SYP32 Syntaxin-32, Arabidopsis thaliana

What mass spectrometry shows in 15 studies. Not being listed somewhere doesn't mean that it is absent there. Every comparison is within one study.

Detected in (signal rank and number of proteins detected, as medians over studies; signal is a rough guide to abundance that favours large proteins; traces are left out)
* cell suspension culture  rank 1600 of 4800 (1 study)
* embryo  rank 1200 of 1900 (1 study)
* mature pollen  rank 2000 of 3700 (1 study)
* whole plant  rank 2900 of 6500 (3 studies, 1800 to 4300)
* seed  rank 3600 of 7800 (1 study)
* seedling  rank 3400 of 5600 (4 studies, 2400 to 4600)

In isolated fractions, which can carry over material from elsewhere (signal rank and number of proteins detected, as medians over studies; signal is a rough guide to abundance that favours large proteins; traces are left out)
* root, plasma membrane  rank 1400 of 4800 (1 study)

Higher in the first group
* pNHP1 line vs wild type, in leaves of 28-day-old Arabidopsis thaliana plants: 2.3-fold (n=3)
* pNHP2 line vs wild type, in leaves of 28-day-old Arabidopsis thaliana plants: 2.4-fold (n=3)

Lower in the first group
* imbibed (48 h) vs after-ripened seeds, monosomal fraction, in seeds of Arabidopsis thaliana accession Cvi-0: 3.3-fold (n=3)
* 72 h white light vs 0 h (etiolated), in whole seedlings of Arabidopsis thaliana Col-0 grown 3 days in the dark: 1.9-fold (n=3)
* 96 h white light vs 0 h (etiolated), in whole seedlings of Arabidopsis thaliana Col-0 grown 3 days in the dark: 3.2-fold (n=3)
* carbon starvation vs control with carbon, in Arabidopsis thaliana Col-0 plants: 1.7-fold (n=4)